Mus musculus Serotransferrin (Tf) (entries 1 to 185 of 371)

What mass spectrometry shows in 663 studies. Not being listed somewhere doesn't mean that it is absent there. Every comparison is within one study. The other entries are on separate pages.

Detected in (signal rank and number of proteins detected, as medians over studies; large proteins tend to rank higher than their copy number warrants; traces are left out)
  ascites [no. 2 of 1500 (2 studies, 2 to 3)]
  seminal vesicle [no. 2 of 560 (1 study)]
  efferent mesenteric lymph [no. 2 of 350 (1 study)]
  afferent mesenteric lymph [no. 2 of 330 (1 study)]
  bronchoalveolar lavage fluid [no. 2 of 320 (5 studies, 2 to 3)]
  cerebrospinal fluid [no. 4 of 900 (8 studies, middle half 3 to 8)]
  peritoneal fluid [no. 2 of 160 (1 study)]
  synovial fluid [no. 7 of 2000 (1 study)]
  epididymal white adipose tissue [no. 12 of 5500 (4 studies, 4 to 22)]
  subcutaneous white adipose tissue [no. 13 of 6100 (3 studies, 7 to 620)]
  blood plasma [no. 4 of 450 (20 studies, middle half 3 to 6)]
  mammary xenograft tumor (Homo sapiens with Mus musculus) [no. 19 of 8100 (1 study)]
  blood serum [no. 4 of 350 (7 studies, 3 to 4)]
  amniotic fluid [no. 5 of 530 (1 study)]
  visceral adipose tissue [no. 18 of 6300 (2 studies, 9 to 27)]
  embryo head [no. 21 of 7400 (1 study)]
  subcutaneous adipose tissue [no. 20 of 6200 (2 studies, 8 to 31)]
  brain interstitial fluid [no. 6 of 510 (1 study)]
  neuroblastoma tumor [no. 26 of 8200 (2 studies, 20 to 31)]
  sublingual gland [no. 19 of 3900 (1 study)]
  submandibular gland [no. 19 of 3900 (1 study)]
  gonadal white adipose tissue [no. 10 of 1000 (1 study)]
  ovary [no. 26 of 6900 (2 studies, 13 to 40)]
  blood plasma (Mus musculus with Candida albicans) [no. 7 of 450 (1 study)]
  lung tumor [no. 27 of 5000 (2 studies, 4 to 50)]
  adipose tissue [no. 33 of 6500 (1 study)]
  urinary catheter (Mus musculus with Enterococcus faecalis) [no. 5 of 140 (1 study)]
  cochlea [no. 19 of 1300 (1 study)]
  sciatic nerve [no. 43 of 6400 (5 studies, 19 to 440)]
  back skin dermis [no. 24 of 1900 (1 study)]
  testis [no. 44 of 5200 (7 studies, 30 to 2500)]
  abscess interface (Mus musculus with Staphylococcus aureus) [no. 35 of 2200 (1 study)]
  diaphragm [no. 59 of 6100 (1 study)]
  saliva [no. 45 of 2700 (1 study)]
  lung [no. 63 of 5000 (21 studies, middle half 46 to 200)]
  ear dermis [no. 40 of 2000 (1 study)]
  small mesenteric artery [no. 30 of 1100 (1 study)]
  cecum [no. 60 of 4200 (1 study)]
  periodontal ligament [no. 21 of 500 (1 study)]
  reticulocytes [no. 44 of 2000 (1 study)]
  urine [no. 23 of 420 (9 studies, middle half 13 to 41)]
  skin [no. 58 of 2600 (4 studies, 8 to 390)]
  paw skin [no. 94 of 6900 (2 studies, 60 to 130)]
  aorta [no. 60 of 2800 (6 studies, 28 to 170)]
  middle cerebral artery [no. 38 of 1100 (1 study)]
  carotid artery [no. 21 of 300 (1 study)]
  aortic arch [no. 51 of 1700 (3 studies, 24 to 750)]
  tendon [no. 56 of 1900 (2 studies, 40 to 71)]
  kidney abscess (Mus musculus with Staphylococcus aureus) [no. 61 of 2100 (1 study)]
  stomach [no. 120 of 7700 (3 studies, 110 to 1500)]
  dorsal root ganglion [no. 120 of 7900 (3 studies, 110 to 270)]
  hippocampal graft (Homo sapiens with Mus musculus) [no. 130 of 7600 (1 study)]
  intestinal juice [no. 29 of 360 (1 study)]
  colon epithelium (Mus musculus with Citrobacter rodentium) [no. 120 of 6300 (1 study)]
  colon (Mus musculus with Citrobacter rodentium) [no. 110 of 4700 (1 study)]
  heart left ventricle [no. 78 of 2500 (8 studies, middle half 67 to 140)]
  colonic mucus [no. 62 of 1500 (1 study)]
  cornea [no. 52 of 1000 (2 studies, 50 to 53)]
  brown adipose tissue [no. 110 of 4500 (10 studies, middle half 89 to 150)]
  spleen [no. 150 of 7000 (10 studies, middle half 110 to 1100)]
  ileum (Mus musculus with Schistosoma mansoni) [no. 60 of 1100 (1 study)]
  blood basophils [no. 110 of 3700 (1 study)]
  colon [no. 110 of 3400 (11 studies, middle half 58 to 370)]
  kidney [no. 140 of 5100 (24 studies, middle half 83 to 330)]
  bloodstream-form parasites (Trypanosoma brucei brucei with Mus musculus) [no. 140 of 5300 (1 study)]
  cornea (Mus musculus with Homo sapiens) [no. 58 of 830 (1 study)]
  hippocampal slice culture [no. 87 of 1800 (1 study)]
  soleus muscle [no. 140 of 4200 (7 studies, 54 to 350)]
  intestine [no. 160 of 6000 (4 studies, 25 to 310)]
  cortical thymic epithelial cells [no. 120 of 2900 (1 study)]
  oral lavage [no. 31 of 200 (1 study)]
  left ventricle [no. 160 of 4600 (7 studies, 42 to 460)]
  skeletal muscle [no. 130 of 3200 (17 studies, middle half 76 to 170)]
  embryonic heart ventricle [no. 52 of 500 (1 study)]
  thoracic aorta [no. 160 of 4400 (2 studies, 150 to 160)]
  tibialis anterior muscle [no. 110 of 1900 (4 studies, 82 to 190)]
  liver [no. 170 of 4400 (96 studies, middle half 86 to 310)]
  humerus [no. 41 of 240 (1 study)]
  kidney cortex [no. 110 of 1700 (2 studies, 39 to 180)]
  thymus [no. 240 of 7900 (2 studies, 170 to 310)]
  cerebral microvessels [no. 130 of 2300 (1 study)]
  seminal vesicle fluid [no. 67 of 530 (2 studies, 39 to 95)]
  cancer-associated fibroblasts [no. 220 of 5500 (1 study)]
  small intestine [no. 210 of 5200 (3 studies, 180 to 1200)]
  pancreas [no. 250 of 7000 (3 studies, 45 to 290)]
  muscle-tendon junction [no. 170 of 3400 (1 study)]
  prefrontal cortex [no. 240 of 6200 (3 studies, 180 to 260)]
  heart [no. 180 of 3300 (37 studies, middle half 79 to 230)]
  proximal colon [no. 240 of 5900 (1 study)]
  alveolar macrophages [no. 200 of 4000 (1 study)]
  cardiac outflow tract [no. 250 of 6200 (1 study)]
  right atrium [no. 230 of 5500 (2 studies, 110 to 360)]
  quadriceps muscle [no. 180 of 3100 (3 studies, 78 to 220)]
  left atrium [no. 230 of 5300 (2 studies, 100 to 370)]
  gastrocnemius muscle [no. 150 of 2300 (8 studies, middle half 120 to 210)]
  ileum [no. 130 of 1600 (3 studies, 87 to 220)]
  jejunum [no. 220 of 4500 (4 studies, 36 to 340)]
  hepatocellular carcinoma tumor [no. 110 of 1100 (1 study)]
  distal colon [no. 270 of 6000 (1 study)]
  muscle satellite cells [no. 180 of 2700 (1 study)]
  ventral tegmental area [no. 200 of 3200 (1 study)]
  prostate [no. 210 of 3100 (2 studies, 87 to 320)]
  lens [no. 220 of 3200 (1 study)]
  right ventricle [no. 270 of 4800 (4 studies, 57 to 420)]
  circle of Willis [no. 240 of 4000 (1 study)]
  cecal contents (microbial community with Mus musculus) [no. 170 of 1800 (1 study)]
  spinal cord [no. 260 of 3300 (6 studies, 69 to 1100)]
  brainstem [no. 340 of 5000 (2 studies, 120 to 560)]
  thalamus [no. 360 of 5200 (2 studies, 280 to 440)]
  gonadal white adipocytes [no. 440 of 7600 (1 study)]
  LSK hematopoietic stem and progenitor cells [no. 210 of 1500 (1 study)]
  sperm [no. 340 of 3800 (2 studies, 320 to 370)]
  femur [no. 340 of 3700 (2 studies, 46 to 640)]
  hepatocytes [no. 420 of 5300 (4 studies, 290 to 730)]
  bone marrow [no. 380 of 4400 (4 studies, 130 to 660)]
  calvaria [no. 410 of 4600 (1 study)]
  colon epithelial cells [no. 470 of 5800 (4 studies, 150 to 980)]
  pelvis [no. 480 of 6100 (1 study)]
  ventral mesencephalon [no. 250 of 1500 (1 study)]
  cerebellum [no. 380 of 3400 (11 studies, middle half 200 to 780)]
  superior mesenteric artery [no. 320 of 2400 (1 study)]
  peripheral nerve [no. 380 of 2900 (1 study)]
  hippocampus [no. 460 of 4200 (42 studies, middle half 360 to 1100)]
  rectus femoris muscle [no. 360 of 2700 (1 study)]
  cortical GFP-negative cells [no. 440 of 3900 (2 studies, 220 to 670)]
  bone marrow neutrophils [no. 460 of 4100 (2 studies, 450 to 460)]
  olfactory bulb [no. 410 of 3200 (2 studies, 140 to 680)]
  neural retina [no. 570 of 6200 (2 studies, 140 to 1000)]
  hypothalamus [no. 500 of 4600 (8 studies, middle half 400 to 820)]
  forebrain [no. 520 of 4700 (2 studies, 360 to 670)]
  aortic root [no. 370 of 2400 (1 study)]
  alveolar type 2 cells [no. 490 of 3700 (1 study)]
  brain [no. 550 of 4400 (42 studies, middle half 290 to 980)]
  tail tendon [no. 400 of 2300 (1 study)]
  cortex [no. 560 of 4200 (3 studies, 390 to 2100)]
  brain endothelial cells [no. 480 of 3100 (7 studies, 51 to 560)]
  cerebral cortex [no. 590 of 4400 (16 studies, middle half 270 to 1500)]
  forearm bone [no. 710 of 6400 (1 study)]
  gonadal adipose tissue [no. 720 of 6400 (1 study)]
  feces (Mus musculus with microbial community) [no. 120 of 170 (1 study)]
  intestinal epithelial cells [no. 770 of 7300 (1 study)]
  gastric epithelial cells [no. 610 of 4400 (1 study)]
  blood myeloid cells [no. 740 of 6000 (1 study)]
  primary hepatocytes [no. 670 of 4900 (2 studies, 580 to 760)]
  feces [no. 310 of 990 (1 study)]
  medial prefrontal cortex [no. 490 of 2400 (1 study)]
  skeletal muscle endothelial cells [no. 310 of 810 (1 study)]
  forepaw [no. 650 of 3500 (1 study)]
  retina [no. 620 of 3100 (15 studies, middle half 360 to 950)]
  tear fluid [no. 420 of 1300 (2 studies, 300 to 540)]
  caudate putamen [no. 440 of 1500 (1 study)]
  corpus callosum [no. 830 of 5100 (2 studies, 830 to 840)]
  glomerulus [no. 940 of 6100 (5 studies, 110 to 2500)]
  striatum [no. 820 of 4500 (9 studies, middle half 610 to 1500)]
  spinal cord macrophages [no. 1100 of 8400 (1 study)]
  microglia [no. 950 of 6000 (7 studies, 610 to 1800)]
  type II pneumocytes [no. 500 of 1600 (1 study)]
  astrocytes [no. 980 of 6200 (1 study)]
  nucleus accumbens [no. 530 of 1700 (4 studies, 420 to 560)]
  medial forebrain bundle [no. 500 of 1500 (1 study)]
  bone marrow pro/pre-B cells [no. 860 of 4200 (1 study)]
  frontal cortex [no. 870 of 4200 (1 study)]
  cecal submucosal edema [no. 620 of 2100 (1 study)]
  leukemia stem cells [no. 1100 of 6100 (2 studies, 540 to 1700)]
  cortico-hippocampal neurons [no. 950 of 3800 (1 study)]
  small intestine epithelium [no. 1000 of 4200 (2 studies, 940 to 1100)]
  intestinal crypts [no. 950 of 3800 (2 studies, 830 to 1100)]
  liver-recruited macrophages [no. 1100 of 4600 (1 study)]
  dorsal root ganglion macrophages [no. 690 of 1900 (1 study)]
  triceps brachii muscle [no. 720 of 2000 (1 study)]
  heart endothelial cells [no. 460 of 820 (1 study)]
  embryonic cerebral cortex [no. 1300 of 6200 (2 studies, 370 to 2200)]
  kidney glomerulus [no. 1600 of 8800 (1 study)]
  peritoneal exudate cells [no. 1200 of 4700 (1 study)]
  nucleus pulposus [no. 1100 of 4300 (1 study)]
  oocytes [no. 920 of 2800 (2 studies, 600 to 1200)]
  dentate gyrus [no. 1100 of 3800 (2 studies, 660 to 1500)]
  CD4+ T cells [no. 1500 of 7400 (3 studies, 820 to 2000)]
  midbrain [no. 1300 of 5100 (1 study)]
  lung endothelial cells [no. 540 of 900 (1 study)]
  full-grown oocytes [no. 1200 of 4200 (1 study)]
  pancreatic epithelial cells [no. 1400 of 5400 (1 study)]
  fetal liver HSPCs [no. 1200 of 3800 (1 study)]
  motor cortex [no. 870 of 2100 (1 study)]
  skeletal muscle fibers [no. 780 of 1700 (2 studies, 360 to 1200)]